**Tmem106a, Transmembrane protein 106A in Mus musculus**

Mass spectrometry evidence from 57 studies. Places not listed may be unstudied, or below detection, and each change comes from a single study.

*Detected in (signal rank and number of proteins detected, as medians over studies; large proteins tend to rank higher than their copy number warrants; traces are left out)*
- J774A.1 cells | #1200 of 5900 (1 study)
- bone marrow-derived macrophages | #1000 of 4300 (12 studies, middle half 740 to 1600)
- nucleus pulposus | #1100 of 4300 (1 study)
- splenic red pulp macrophages | #1300 of 6400 (1 study)
- liver-recruited macrophages | #1100 of 4600 (1 study)
- spinal cord macrophages | #1800 of 8400 (1 study)
- Hoxb8-derived macrophages | #1500 of 5100 (2 studies, 1400 to 1600)
- bone marrow-derived macrophages (Mus musculus with Mycobacterium avium) | #980 of 2100 (1 study)
- small intestine epithelium | #1500 of 4900 (1 study)
- IMG microglial cells | #2100 of 7700 (2 studies, 1600 to 2500)
- liver sinusoidal endothelial cells | #2100 of 6500 (1 study)
- Hepa 1-6 cells | #2800 of 7800 (1 study)
- preosteoclasts | #2600 of 5600 (1 study)
- cultured microglia | #2900 of 7000 (1 study)
- immortalized bone marrow-derived macrophages | #2600 of 5400 (2 studies, 2500 to 2700)
- jejunum | #3300 of 7600 (2 studies, 1400 to 5200)
- intestine | #3300 of 7800 (2 studies, 3100 to 3600)
- gonadal white adipocytes | #3400 of 7600 (1 study)
- BMA3.1A7 cells | #2900 of 5500 (1 study)
- microglia | #3400 of 7400 (1 study)
- RAW264.7 cells | #3000 of 5500 (2 studies, 2700 to 3400)
- mast cells | #3400 of 6600 (1 study)
- N9 microglia | #3400 of 6300 (1 study)
- alveolar macrophages | #2800 of 4000 (1 study)
- BV-2 cells | #3800 of 7100 (2 studies, 3600 to 3900)
- peritoneal macrophages | #3800 of 6800 (1 study)
- kidney | #4400 of 7700 (2 studies, 4200 to 4500)
- embryonic fibroblasts | #4600 of 8500 (2 studies)
- visceral adipose tissue | #4700 of 8700 (1 study)
- CD8 T cells | #4700 of 7300 (2 studies, 4600 to 4700)
- subcutaneous adipose tissue | #5200 of 8700 (1 study)
- pancreatic cancer cells | #4900 of 7100 (1 study)
- brown adipose tissue | #5200 of 7900 (1 study)
- kidney glomerulus | #5500 of 8800 (1 study)

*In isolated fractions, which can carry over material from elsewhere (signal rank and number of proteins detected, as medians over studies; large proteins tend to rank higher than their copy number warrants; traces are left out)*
- bone marrow-derived macrophages, phagosomes | #340 of 2100 (1 study)
- RAW264.7 cells, phagosomes | #460 of 2800 (1 study)
- bone marrow, membranes | #2100 of 8500 (1 study)

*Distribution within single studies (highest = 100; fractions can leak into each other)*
- cultured microglia 100, BV-2 cells 92, microglia 14
- fractions of 4T1 cells: motile vesicles 100, small extracellular vesicles 89, 2800 g pellet 77, large extracellular vesicles 51, down to blebbisomes 48

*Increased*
- membrane fraction of bone marrow cells from INR leukemic mice co-cultured with bone marrow endothelial cells; Compound 27 Elovl1 inhibitor (7 days) vs vehicle: 4.2-fold (n=3)
- primary CD4+ T cells from mice transduced with an empty vector; CD3/CD28 activation for 24 h vs non-stimulated, empty vector: quantified only in Control 24 h (n=4)
- primary CD4+ T cells from mice transduced with an empty vector; CD3/CD28 activation for 48 h vs non-stimulated, empty vector: quantified only in Control 48 h (n=4)
- mouse CD8 T cells activated and expanded in culture for 8 days; Dot1l knockout vs wild type: 2-fold (n=4)
- mouse CD8 T cells activated and expanded in culture for 8 days; SGC-0946 vs DMSO: 1.9-fold (n=4)
- mouse small intestinal organoids grown in culture; hymeglusin vs untreated control: 1.8-fold (n=3)
- J774.2 mouse macrophage cells; Mycobacterium tuberculosis infection (MOI 5, 24 h) vs uninfected: 1.8-fold (n=3)
- extracellular vesicles from J774 mouse macrophage cultures; Coxiella burnetii infection vs uninfected: 2.2-fold
- cultured primary mouse mast cells; IgE and IL-4 vs untreated: 2-fold (n=4)
- cultured primary mouse mast cells; IL-4 and IL-33 vs untreated: 1.7-fold (n=4)
- cultured primary mouse mast cells; IgE, IL-4 and IL-33 vs untreated: 1.5-fold (n=4)
- MutuDC dendritic cell line from mouse; CpG vs mock: 2.9-fold (n=3)
- MutuDC dendritic cell line from mouse; bafilomycin A1 vs mock: 2.3-fold (n=3)
- pancreas of mice; cerulein-induced acute pancreatitis vs sham: 2.5-fold (n=6)
- mouse RAW264.7 macrophage cell line; IFN-γ and LPS (24 h) vs untreated: 2.4-fold (n=3, technical repeats)
- phagosomes isolated from RAW264.7 mouse macrophages; IFN-γ activation vs resting: 1.9-fold (n=3)
- RAW264.7-Dox-Cas9 mouse macrophage cells with Cas9 induced by doxycycline; LPS vs untreated, in ROSA control knockout cells: 1.9-fold (n=3)
- back skin of adult mice; imiquimod with vehicle gel vs vehicle gel only: 1.9-fold (n=6)

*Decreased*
- Hoxb8-immortalized myeloid progenitors from C57BL/6 mice differentiated into macrophages in culture; CCDC134 knockout vs control sgRen: 1.6-fold (n=4)
- immortalized adult-derived mouse microglial (IMG) cells; Kdm5b knockout pool vs wild type, both with LPS for 24 h: 1.5-fold (n=3)

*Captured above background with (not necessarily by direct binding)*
- anti-HA pull-downs from immortalized mouse embryonic fibroblasts; LysoTag lysosome IP vs mock IP, wild-type VPS35: 15-fold (n=6)
- anti-HA pull-downs from immortalized mouse embryonic fibroblasts; LysoTag lysosome IP vs mock IP, VPS35 D620N: 15-fold (n=6)
- anti-HA pull-downs from homozygous VPS35 D620N knock-in mouse embryonic fibroblasts; LysoTag lysosome IP vs mock IP: 7.7-fold (n=6)
- lysosome immunoprecipitates from liver of adult mice; LysoTag (L+) lysosome IP vs control (L-) IP: 49-fold (n=3)
- anti-HA lysosome immunoprecipitates from mouse Neuro-2a neuroblastoma cells; TMEM192-3xHA anti-HA LysoIP vs untagged background, cells expressing human APOE3: 12-fold (n=3)
- anti-HA lysosome immunoprecipitates from mouse Neuro-2a neuroblastoma cells; TMEM192-3xHA anti-HA LysoIP vs untagged background, cells expressing human APOE4: 8.2-fold (n=3)

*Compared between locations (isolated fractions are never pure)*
- extracellular vesicles from mouse 4T1 breast cancer cells; MoVes vs large EVs: 1.7-fold higher (n=3)